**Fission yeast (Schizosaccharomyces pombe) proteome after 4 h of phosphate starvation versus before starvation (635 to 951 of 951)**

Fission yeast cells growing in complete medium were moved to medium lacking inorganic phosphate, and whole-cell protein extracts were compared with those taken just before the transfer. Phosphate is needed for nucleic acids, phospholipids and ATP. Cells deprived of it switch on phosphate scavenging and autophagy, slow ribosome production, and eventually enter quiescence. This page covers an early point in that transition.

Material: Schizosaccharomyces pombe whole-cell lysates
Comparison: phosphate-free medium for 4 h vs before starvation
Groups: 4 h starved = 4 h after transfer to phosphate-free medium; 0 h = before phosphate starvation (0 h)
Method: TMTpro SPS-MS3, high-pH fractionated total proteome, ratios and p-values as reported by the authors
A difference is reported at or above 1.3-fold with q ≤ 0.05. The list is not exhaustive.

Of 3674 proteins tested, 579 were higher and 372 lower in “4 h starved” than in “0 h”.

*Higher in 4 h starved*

| Symbol | Name | Factor |
| --- | --- | --- |
| SPCC622.01c | Uncharacterized membrane protein C622.01c | 1.5× |
| sep1 | Forkhead protein sep1 | 1.5× |
| cut9 | Anaphase-promoting complex subunit cut9 | 1.5× |
| SPAC664.13 | Uncharacterized protein C664.13 | 1.5× |
| mic10 | MICOS complex subunit mic10 | 1.5× |
| grx1 | Glutaredoxin-1 | 1.5× |
| pi003 | WW domain-containing protein C11B10.08 | 1.5× |
| jmj1 | JmjC domain-containing protein 1 | 1.5× |
| SPBC1861.05 | Pseudouridine-metabolizing bifunctional protein C1861.05 | 1.5× |
| bsd1 | Probable metal homeostasis protein bsd1 | 1.5× |
| mod5 | Cell polarity protein mod5 | 1.5× |
| nas2 | Probable 26S proteasome regulatory subunit p27 | 1.5× |
| ump1 | Probable proteasome maturation factor ump1 | 1.5× |
| SPAC26F1.07 | Uncharacterized oxidoreductase C26F1.07 | 1.5× |
| SPAC14C4.07 | Uncharacterized membrane protein C14C4.07 | 1.5× |
| kgd4 | Alpha-ketoglutarate dehydrogenase subunit 4, mitochondrial | 1.5× |
| yme2 | Mitochondrial escape protein 2 | 1.5× |
| kex1 | Pheromone-processing carboxypeptidase kex1 | 1.5× |
| SPAC2E11.16c | Putative alpha,alpha-trehalose-phosphate synthase [UDP-forming] 106 kDa subunit | 1.5× |
| ppk15 | Serine/threonine-protein kinase ppk15 | 1.5× |
| cds1 | Serine/threonine-protein kinase cds1 | 1.5× |
| atg6 | Vacuolar protein sorting-associated protein atg6 | 1.5× |
| gsk31 | Protein kinase gsk31 | 1.5× |
| SPBC36.02c | Uncharacterized transporter C36.02c | 1.5× |
| rga6 | Probable Rho-GTPase-activating protein 6 | 1.5× |
| SPAC824.04 | Uncharacterized WD repeat-containing protein C824.04 | 1.5× |
| SPAC17A5.09c | Uncharacterized protein C17A5.09c | 1.5× |
| SPAC4G9.19 | Uncharacterized J domain-containing protein C4G9.19 | 1.5× |
| dma1 | Probable E3 ubiquitin-protein ligase dma1 | 1.5× |
| SPAC1F8.04c | Uncharacterized protein C1F8.04c | 1.5× |
| por1 | Non-selective voltage-gated ion channel | 1.5× |
| ucp10 | UBX domain-containing protein 10 | 1.5× |
| mkh1 | MAP kinase kinase kinase mkh1 | 1.5× |
| ste4 | Sexual differentiation protein ste4 | 1.5× |
| glo1 | Lactoylglutathione lyase | 1.5× |
| scr1 | DNA-binding protein scr1 | 1.5× |
| SPAC6G10.03c | Probable cardiolipin-specific deacylase 1, mitochondrial | 1.5× |
| ppk18 | Serine/threonine-protein kinase ppk18 | 1.5× |
| atg2 | Autophagy-related protein 2 | 1.5× |
| crd1 | Cardiolipin synthase (CMP-forming) / mitochondrial hydrolase fusion protein | 1.5× |
| gdi1 | Probable secretory pathway GDP dissociation inhibitor 1 | 1.5× |
| vac8 | Vacuolar protein 8 | 1.5× |
| SPCC962.01 | Uncharacterized protein C962.01 | 1.5× |
| git5 | Guanine nucleotide-binding protein subunit beta | 1.5× |
| cda1 | Putative polysaccharide deacetylase | 1.5× |
| rtc5 | Restriction of telomere capping protein 5 | 1.5× |
| pi030 | Uncharacterized protein C691.05c | 1.5× |
| lap2 | Leucine aminopeptidase 2 | 1.5× |
| vps17 | Vacuolar protein sorting-associated protein 17 | 1.5× |
| ste11 | Transcription factor ste11 | 1.5× |
| SPCC1620.08 | Succinate--CoA ligase [ADP-forming] subunit beta, mitochondrial | 1.5× |
| pps1 | CDP-diacylglycerol--serine O-phosphatidyltransferase | 1.5× |
| pil1 | Probable sphingolipid long chain base-responsive protein pil1 | 1.5× |
| mic60 | MICOS complex subunit mic60 | 1.5× |
| yip5 | Protein YIP5 | 1.5× |
| map1 | Pheromone receptor transcription activator | 1.5× |
| SPAC22H10.04 | Putative serine/threonine-protein phosphatase C22H10.04 | 1.5× |
| mae2 | NAD-dependent malic enzyme | 1.5× |
| bqt4 | Bouquet formation protein 4 | 1.5× |
| SPBC3H7.13 | Uncharacterized protein C3H7.13 | 1.5× |
| SPAC17C9.11c | Uncharacterized protein C17C9.11c | 1.5× |
| SPAC29B12.13 | Uncharacterized lyase C29B12.13 | 1.5× |
| atg3 | Autophagy-related protein 3 | 1.5× |
| SPBC23G7.14 | Uncharacterized protein C23G7.14 | 1.5× |
| rho4 | GTP-binding protein rho4 | 1.5× |
| nep2 | NEDD8-specific protease 2 | 1.5× |
| tpp1 | Trehalose-phosphatase | 1.5× |
| SPCC70.05c | Probable serine/threonine-protein kinase C70.05c | 1.5× |
| SPCPB1C11.03 | Uncharacterized transporter PB1C11.03 | 1.5× |
| pep12 | Syntaxin pep12 | 1.5× |
| SPAC16E8.17c | Succinate--CoA ligase [ADP-forming] subunit alpha, mitochondrial | 1.5× |
| ght2 | High-affinity glucose transporter ght2 | 1.5× |
| gal1 | Galactokinase | 1.5× |
| cmb1 | Cytosine-containing mismatch-binding protein 1 | 1.5× |
| SPBP8B7.26 | Uncharacterized protein P8B7.26 | 1.5× |
| sec18 | Vesicular-fusion protein sec18 | 1.5× |
| cwf20 | Pre-mRNA-splicing factor cwf20 | 1.4× |
| sde2 | Splicing regulator sde2 | 1.4× |
| pam17 | Presequence translocated-associated motor subunit pam17, mitochondrial | 1.4× |
| SPAC29B12.14c | Uncharacterized permease C29B12.14c | 1.4× |
| chr1 | Chitin synthase regulatory factor 1 | 1.4× |
| ell1 | RNA polymerase II elongation factor ell1 | 1.4× |
| atp8 | ATP synthase protein 8 | 1.4× |
| mob1 | Maintenance of ploidy protein mob1 | 1.4× |
| rhp7 | DNA repair protein rhp7 | 1.4× |
| gyp3 | GTPase-activating protein gyp3 | 1.4× |
| SPBC14F5.13c | Alkaline phosphatase | 1.4× |
| cox13 | Cytochrome c oxidase subunit 13, mitochondrial | 1.4× |
| SPCC285.14 | Uncharacterized protein CC285.14 | 1.4× |
| SPCC663.09c | Uncharacterized oxidoreductase C663.09c | 1.4× |
| gto2 | Glutathione S-transferase omega-like 2 | 1.4× |
| xks1 | Xylulose kinase | 1.4× |
| shy1 | Cytochrome oxidase assembly protein shy1 | 1.4× |
| SPBC32F12.10 | Phosphoglucomutase | 1.4× |
| pof10 | F-box/WD repeat-containing protein pof10 | 1.4× |
| sst6 | ESCRT-I complex subunit vps23 | 1.4× |
| SPBC15D4.11c | Uncharacterized protein C15D4.11c | 1.4× |
| msh6 | DNA mismatch repair protein msh6 | 1.4× |
| sid2 | Serine/threonine-protein kinase sid2 | 1.4× |
| SPAC1F7.11c | Uncharacterized transcriptional regulatory protein C1F7.11c | 1.4× |
| SPAC17C9.06 | SAM50-like protein SPAC17C9.06 | 1.4× |
| atp14 | ATP synthase subunit H, mitochondrial | 1.4× |
| kgd2 | Probable dihydrolipoyllysine-residue succinyltransferase component of 2-oxoglutarate dehydrogenase complex, mitochondrial | 1.4× |
| ndk1 | Nucleoside diphosphate kinase | 1.4× |
| sec74 | Arf guanine nucleotide exchange factor sec74 | 1.4× |
| SPAPB24D3.08c | Zinc-type alcohol dehydrogenase-like protein PB24D3.08c | 1.4× |
| SPBC800.10c | Uncharacterized calcium-binding protein C800.10c | 1.4× |
| SPAC227.15 | Uncharacterized protein C227.15 | 1.4× |
| atf1 | Transcription factor atf1 | 1.4× |
| sec17 | Probable vesicular-fusion protein sec17 homolog | 1.4× |
| SPCC1442.05c | Uncharacterized protein C1442.05c | 1.4× |
| SPAC17H9.06c | Uncharacterized protein C17H9.06c | 1.4× |
| lub1 | Ubiquitin homeostasis protein lub1 | 1.4× |
| atp4 | ATP synthase subunit 4, mitochondrial | 1.4× |
| pdc1 | Enhancer of mRNA-decapping protein 4-like protein pdc1 | 1.4× |
| srb9 | Mediator of RNA polymerase II transcription subunit 13 | 1.4× |
| ape4 | Aspartyl aminopeptidase 1 | 1.4× |
| SPBC1E8.02 | Uncharacterized ubiquitin-like protein C1E8.02 | 1.4× |
| cul1 | Cullin-1 | 1.4× |
| atg7 | Ubiquitin-like modifier-activating enzyme atg7 | 1.4× |
| vps1 | Vacuolar protein sorting-associated protein 1 | 1.4× |
| hse1 | Class E vacuolar protein-sorting machinery protein hse1 | 1.4× |
| rib2 | Diaminohydroxyphosphoribosylamino-pyrimidine deaminase | 1.4× |
| SPBC25H2.03 | Protein VAC14 homolog | 1.4× |
| idh1 | Isocitrate dehydrogenase [NAD] subunit 1, mitochondrial | 1.4× |
| SPBC16H5.12c | Uncharacterized protein C16H5.12c | 1.4× |
| amk2 | 5'-AMP-activated protein kinase subunit beta | 1.4× |
| fsc1 | FAS1 domain-containing protein fsc1 | 1.4× |
| rib5 | Riboflavin synthase | 1.4× |
| asp1 | Inositol hexakisphosphate and diphosphoinositol-pentakisphosphate kinase | 1.4× |
| fmp32 | Protein fmp32, mitochondrial | 1.4× |
| SPCC1442.04c | Reduced meiotic recombination protein C1442.04c | 1.4× |
| SPBPB7E8.02 | Uncharacterized protein PB7E8.02 | 1.4× |
| ppk30 | Serine/threonine-protein kinase ppk30 | 1.4× |
| SPCC576.02 | Uncharacterized protein C576.02 | 1.4× |
| pin1 | Peptidyl-prolyl cis-trans isomerase pin1 | 1.4× |
| SPAC23D3.17 | Uncharacterized protein C23D3.17 | 1.4× |
| siw14 | Inositol diphosphatase siw14 | 1.4× |
| SPAC732.02c | Probable fructose-2,6-bisphosphatase C732.02c | 1.4× |
| mvp1 | Sorting nexin mvp1 | 1.4× |
| ipk1 | Inositol-pentakisphosphate 2-kinase | 1.4× |
| ubc1 | Ubiquitin-conjugating enzyme E2 1 | 1.4× |
| qcr2 | Cytochrome b-c1 complex subunit 2, mitochondrial | 1.4× |
| hem13 | Probable oxygen-dependent coproporphyrinogen-III oxidase | 1.4× |
| SPBC20F10.07 | Uncharacterized membrane protein C20F10.07 | 1.4× |
| sid1 | Serine/threonine-protein kinase sid1 | 1.4× |
| SPAC688.03c | Uncharacterized protein C688.03c | 1.4× |
| app1 | Protein app1 | 1.4× |
| puf3 | mRNA-binding protein puf3 | 1.4× |
| SPBC25B2.10 | Universal stress protein A family protein C25B2.10 | 1.4× |
| SPAC26H5.09c | Uncharacterized oxidoreductase C26H5.09c | 1.4× |
| twf1 | Twinfilin | 1.4× |
| mug168 | Meiotically up-regulated gene 168 protein | 1.4× |
| SPBC21B10.08c | Uncharacterized protein C21B10.08c | 1.4× |
| SPCC74.02c | Cleavage and polyadenylation factor complex subunit C74.02c | 1.4× |
| psd3 | Phosphatidylserine decarboxylase proenzyme 3 | 1.4× |
| spc7 | Outer kinetochore KNL1 complex subunit spc7 | 1.4× |
| SPAC343.06c | Phospholipid scramblase family protein C343.06c | 1.4× |
| SPBC18E5.07 | Uncharacterized serine-rich protein C18E5.07 | 1.4× |
| snx4 | Sorting nexin-4 | 1.4× |
| ins1 | INSIG family protein | 1.4× |
| pi027 | Uncharacterized membrane protein P22H7.04 | 1.4× |
| SPAC806.04c | Damage-control phosphatase SPAC806.04c | 1.4× |
| par2 | Serine/threonine-protein phosphatase 2A 56 kDa regulatory subunit delta 2 isoform | 1.4× |
| atp1 | ATP synthase subunit alpha, mitochondrial | 1.4× |
| ppm1 | Leucine carboxyl methyltransferase 1 | 1.4× |
| SPAC13G7.11 | Uncharacterized protein C13G7.11 | 1.4× |
| vid27 | Vacuolar import and degradation protein 27 | 1.4× |
| gcv3 | Putative glycine cleavage system H protein, mitochondrial | 1.4× |
| hem15 | Ferrochelatase, mitochondrial | 1.4× |
| sds22 | Protein phosphatase 1 regulatory subunit SDS22 | 1.4× |
| atp3 | ATP synthase subunit gamma, mitochondrial | 1.4× |
| rad25 | Checkpoint signal transducer rad25 | 1.4× |
| slm1 | Cytoskeletal signaling protein slm1 | 1.4× |
| hal4 | Serine/threonine-protein kinase hal4 | 1.4× |
| dis32 | DIS3-like exonuclease 2 | 1.4× |
| SPBC2D10.04 | Putative arrestin-related trafficking adapter C2D10.04 | 1.4× |
| isn1 | IMP-specific 5'-nucleotidase 1 | 1.4× |
| ufd1 | Ubiquitin fusion degradation protein 1 | 1.4× |
| gcv1 | Probable aminomethyltransferase, mitochondrial | 1.4× |
| glo2 | Probable hydroxyacylglutathione hydrolase glo2 | 1.4× |
| SPCC1739.04c | Uncharacterized protein C1739.04c | 1.4× |
| tip41 | Type 2A phosphatase activator tip41 | 1.4× |
| SPBC29B5.04c | Uncharacterized protein C29B5.04c | 1.4× |
| SPCC23B6.01c | Oxysterol-binding protein homolog C23B6.01c | 1.4× |
| SPAC23A1.17 | SH3 domain-containing protein C23A1.17 | 1.4× |
| syj2 | Inositol-1,4,5-trisphosphate 5-phosphatase 2 | 1.4× |
| vps5 | Vacuolar protein sorting-associated protein vps5 | 1.4× |
| ubp15 | Ubiquitin carboxyl-terminal hydrolase 15 | 1.4× |
| SPAC2E11.08 | Putative dipeptidyl aminopeptidase C2E11.08 | 1.4× |
| SPAC3A11.07 | Probable NADH-ubiquinone oxidoreductase C3A11.07, mitochondrial | 1.3× |
| SPAC1F3.03 | Uncharacterized protein C1F3.03 | 1.3× |
| cyt1 | Cytochrome c1, heme protein, mitochondrial | 1.3× |
| SPAC15A10.07 | Uncharacterized protein C15A10.07 | 1.3× |
| vps15 | Serine/threonine-protein kinase vps15 | 1.3× |
| arc5 | Actin-related protein 2/3 complex subunit 5 | 1.3× |
| bye1 | Transcription factor bye1 | 1.3× |
| bis1 | Stress response protein bis1 | 1.3× |
| zta1 | Probable quinone oxidoreductase | 1.3× |
| les1 | Nuclear bridge Ish domain protein les1 | 1.3× |
| SPCC1020.07 | Putative uncharacterized hydrolase C1020.07 | 1.3× |
| SPBC17G9.06c | Putative lysine N-acyltransferase C17G9.06c | 1.3× |
| pzh1 | Serine/threonine-protein phosphatase PP-Z | 1.3× |
| pmd1 | Leptomycin B resistance protein pmd1 | 1.3× |
| rim20 | pH-response regulator protein palA/rim20 | 1.3× |
| vps45 | Vacuolar protein sorting-associated protein 45 | 1.3× |
| ucp8 | UBA domain-containing protein 8 | 1.3× |
| egt2 | Hercynylcysteine sulfoxide lyase | 1.3× |
| tpx1 | Peroxiredoxin tpx1 | 1.3× |
| atp15 | Putative ATP synthase subunit epsilon, mitochondrial | 1.3× |
| idh2 | Isocitrate dehydrogenase [NAD] subunit 2, mitochondrial | 1.3× |
| vma4 | V-type proton ATPase subunit E | 1.3× |
| SPBC20F10.02c | UPF0588 membrane protein C20F10.02c | 1.3× |
| SPCC1322.09 | Maintenance of telomere capping protein 1 | 1.3× |
| cip1 | RNA-binding post-transcriptional regulator cip1 | 1.3× |
| dph1 | Deubiquitination-protection protein dph1 | 1.3× |
| SPAC3A12.02 | Putative inorganic pyrophosphatase C3A12.02 | 1.3× |
| mog1 | Nuclear import protein mog1 | 1.3× |
| lip5 | Lipoyl synthase, mitochondrial | 1.3× |
| ubc13 | Ubiquitin-conjugating enzyme E2 13 | 1.3× |
| gid1 | GID complex subunit 1 | 1.3× |
| sec9 | Protein transport protein sec9 | 1.3× |
| SPCC320.03 | Uncharacterized transcriptional regulatory protein C320.03 | 1.3× |
| act2 | Actin-related protein 3 | 1.3× |
| dcp2 | mRNA decapping complex subunit 2 | 1.3× |
| qcr8 | Cytochrome b-c1 complex subunit 8 | 1.3× |
| SPBC83.11 | Putative transporter C83.11 | 1.3× |
| myo2 | Myosin type-2 heavy chain 1 | 1.3× |
| SPBC26H8.05c | Putative serine/threonine-protein phosphatase C26H8.05c | 1.3× |
| rga9 | Probable Rho-GTPase-activating protein 9 | 1.3× |
| gas5 | 1,3-beta-glucanosyltransferase gas5 | 1.3× |
| qcr9 | Cytochrome b-c1 complex subunit 9 | 1.3× |
| ptr3 | Ubiquitin-activating enzyme E1 1 | 1.3× |
| SPAC1F12.04c | Uncharacterized protein C1F12.04c | 1.3× |
| mmb1 | Microtubule-associated protein mmb1 | 1.3× |
| SPCC70.03c | Probable proline dehydrogenase, mitochondrial | 1.3× |
| sec15 | Exocyst complex component sec15 | 1.3× |
| otu1 | Putative ubiquitin thioesterase otu1 | 1.3× |
| SPAPB1A10.13 | Uncharacterized protein PB1A10.13 | 1.3× |
| ypt7 | Ypt/Rab-type GTPase ypt7 | 1.3× |
| SPAC1D4.02c | Uncharacterized protein C1D4.02c | 1.3× |
| mrpl24 | Large ribosomal subunit protein bL28m | 1.3× |
| SPAC644.13c | Protein YIP4 | 1.3× |
| SPAC5H10.05c | Uncharacterized protein C5H10.05c | 1.3× |
| ape1 | Aminopeptidase 1 | 1.3× |
| csh3 | Protein csh3 | 1.3× |
| SPAC6B12.04c | Uncharacterized aminotransferase C6B12.04c | 1.3× |
| tel2 | DNA replication checkpoint protein tel2 | 1.3× |
| SPBC216.04c | Uncharacterized protein C216.04c | 1.3× |
| SPAC1B3.06c | Uncharacterized methyltransferase C1B3.06c | 1.3× |
| pol4 | DNA polymerase type-X family protein pol4 | 1.3× |
| SPCC1235.04c | Probable FAD synthase | 1.3× |
| acp2 | F-actin-capping protein subunit beta | 1.3× |
| cyr1 | Adenylate cyclase | 1.3× |
| SPAC227.14 | Putative uridine kinase C227.14 | 1.3× |
| dnf2 | Phospholipid-transporting ATPase dnf2 | 1.3× |
| rip1 | Cytochrome b-c1 complex subunit Rieske, mitochondrial | 1.3× |
| tea2 | Kinesin-like protein tea2 | 1.3× |
| isa2 | Iron-sulfur assembly protein 2 | 1.3× |
| ubp5 | Ubiquitin carboxyl-terminal hydrolase 5 | 1.3× |
| mrpl10 | Large ribosomal subunit protein uL15m | 1.3× |
| tdh1 | Glyceraldehyde-3-phosphate dehydrogenase 1 | 1.3× |

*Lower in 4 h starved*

| Gene | Protein name | Factor |
| --- | --- | --- |
| SPAC4A8.06c | AB hydrolase superfamily protein C4A8.06c | 1.3× |
| dfr1 | Dihydrofolate reductase | 1.3× |
| ddb1 | DNA damage-binding protein 1 | 1.3× |
| utp20 | U3 small nucleolar RNA-associated protein 20 | 1.3× |
| SPBC18H10.20c | Uncharacterized protein C18H10.20c | 1.3× |
| trm4b | Multisite-specific tRNA:(cytosine-C(5))-methyltransferase trm4b | 1.3× |
| sks2 | Ribosome-associated molecular chaperone sks2 | 1.3× |
| dbp7 | ATP-dependent RNA helicase dbp7 | 1.3× |
| SPCC1672.07 | U3 small nucleolar RNA-associated protein 21 homolog | 1.3× |
| rpl2501 | Large ribosomal subunit protein uL23A | 1.3× |
| sus1 | SAGA complex subunit Sus1 | 1.3× |
| SPAC1687.19c | Queuine tRNA-ribosyltransferase catalytic subunit | 1.3× |
| eca39 | Branched-chain-amino-acid aminotransferase, mitochondrial | 1.3× |
| tif225 | Translation initiation factor eIF2B subunit epsilon | 1.3× |
| esf1 | Pre-rRNA-processing protein esf1 | 1.3× |
| pi066 | Putative metal ion transporter C27B12.12c | 1.3× |
| cdb4 | Curved DNA-binding protein | 1.3× |
| mis4 | Sister chromatid cohesion protein mis4 | 1.3× |
| dph2 | 2-(3-amino-3-carboxypropyl)histidine synthase subunit 2 | 1.3× |
| SPAC16C9.02c | S-methyl-5'-thioadenosine phosphorylase | 1.3× |
| nop14 | Probable nucleolar complex protein 14 | 1.3× |
| SPBC9B6.07 | Ribosomal RNA-processing protein 1 homolog | 1.3× |
| pfh1 | ATP-dependent DNA helicase pfh1 | 1.3× |
| SPCC14G10.02 | Uncharacterized protein C14G10.02 | 1.3× |
| pus1 | tRNA pseudouridine synthase 1 | 1.3× |
| utp5 | U3 small nucleolar RNA-associated protein 5 | 1.3× |
| mtr4 | ATP-dependent RNA helicase mtr4 | 1.3× |
| sal3 | Importin subunit beta-3 | 1.3× |
| ght8 | Probable high-affinity hexose transporter ght8, mitochondrial | 1.3× |
| tim23 | Mitochondrial import inner membrane translocase subunit tim23 | 1.3× |
| cpc2 | Small ribosomal subunit protein RACK1 | 1.3× |
| seb1 | Rpb7-binding protein seb1 | 1.3× |
| eif3m | Eukaryotic translation initiation factor 3 subunit M | 1.3× |
| rok1 | ATP-dependent RNA helicase rok1 | 1.3× |
| SPAC25G10.08 | Eukaryotic translation initiation factor 3 subunit B | 1.3× |
| adh4 | Alcohol dehydrogenase 4 | 1.3× |
| rpb5 | DNA-directed RNA polymerases I, II, and III subunit RPABC1 | 1.3× |
| rps20 | Small ribosomal subunit protein uS10 | 1.3× |
| sup45 | Eukaryotic peptide chain release factor subunit 1 | 1.3× |
| mri1 | Methylthioribose-1-phosphate isomerase | 1.3× |
| tif211 | Eukaryotic translation initiation factor 2 subunit alpha | 1.3× |
| SPBC3D6.12 | Uncharacterized WD repeat-containing protein C3D6.12 | 1.3× |
| tif471 | Eukaryotic translation initiation factor 4 gamma | 1.3× |
| mrs1 | Probable arginine--tRNA ligase, cytoplasmic | 1.3× |
| rcl1 | rRNA processing protein rcl1 | 1.3× |
| rmt1 | Protein arginine N-methyltransferase 1 | 1.3× |
| nop2 | 25S rRNA (cytosine-C(5))-methyltransferase nop2 | 1.3× |
| SPAC637.09 | Uncharacterized exonuclease C637.09 | 1.3× |
| ilv1 | Acetolactate synthase, mitochondrial | 1.3× |
| egd2 | Nascent polypeptide-associated complex subunit alpha | 1.3× |
| rpc19 | DNA-directed RNA polymerases I and III subunit RPAC2 | 1.3× |
| SPBC16H5.08c | Uncharacterized ABC transporter ATP-binding protein C16H5.08c | 1.3× |
| hdd1 | 5'-deoxynucleotidase hdd1 | 1.3× |
| SPCC1682.09c | Uncharacterized mitochondrial carrier C1682.09c | 1.3× |
| SPBC25H2.10c | Uncharacterized protein C25H2.10c | 1.3× |